arcB – Ornithine carbamoyltransferase in Staphylococcus aureus [A0A0H2XIR5]

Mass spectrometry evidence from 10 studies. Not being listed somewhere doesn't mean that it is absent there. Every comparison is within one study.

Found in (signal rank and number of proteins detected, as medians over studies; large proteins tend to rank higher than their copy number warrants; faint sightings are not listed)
- cultured cells; #760 of 1200 (5 studies, 120 to 1300)

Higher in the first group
- Staphylococcus aureus USA300 Lac (JE2) cells; 6 µM L15 (5 h) vs DMSO: 6.8x (n=4)
- cells of Staphylococcus aureus USA300 LAC grown in TSB; 6 h vs 3 h of growth: 2.2x (n=4)
- cells of Staphylococcus aureus USA300 LAC grown in TSB; 16 h vs 3 h of growth: 2.9x (n=4)
- Staphylococcus aureus USA300 JE2 cultures in BHI broth; cefazolin (16 µg/mL) vs untreated: 1.5x (n=3)
- Staphylococcus aureus JE2 (MRSA) cultures grown on agar; growth in milk vs growth on bovine serum: quantified only in Milk (n=5)

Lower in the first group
- Staphylococcus aureus Newman cells recovered from titanium discs after 24 h; nanopillar surface NW-850-5 vs smooth titanium control surface: 4.3x (n=3)
- S. aureus Newman cultured in TSB; crizotinib (0.5x MIC, 2 h) vs untreated: 4.3x (n=3)
- Staphylococcus aureus USA300 LAC wild-type cells grown in TSB; 500 µM 2,2-dipyridyl (6 h) vs untreated: 1.7x (n=3)
- Staphylococcus aureus JE2 (MRSA) cultures grown on agar; growth on bovine serum vs growth on BHI: quantified only in BHI (n=5)
- Staphylococcus aureus JE2 (MRSA) cultures grown on agar; growth in milk vs growth on BHI: 3.3x (n=5)